## cox5a.L – Cytochrome c oxidase subunit 5A, mitochondrial in Xenopus laevis [A0A1L8GTA1]

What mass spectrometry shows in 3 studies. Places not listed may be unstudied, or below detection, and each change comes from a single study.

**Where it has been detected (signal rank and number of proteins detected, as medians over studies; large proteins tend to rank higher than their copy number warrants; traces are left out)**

- animal cap blastomeres: rank 230 of 740 (1 study)
- oocytes: rank 2600 of 5100 (1 study)

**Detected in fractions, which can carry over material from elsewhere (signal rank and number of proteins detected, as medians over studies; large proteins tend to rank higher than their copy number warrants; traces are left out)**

- D11 blastomere, aspirated subcellular portion: rank 160 of 1200 (1 study)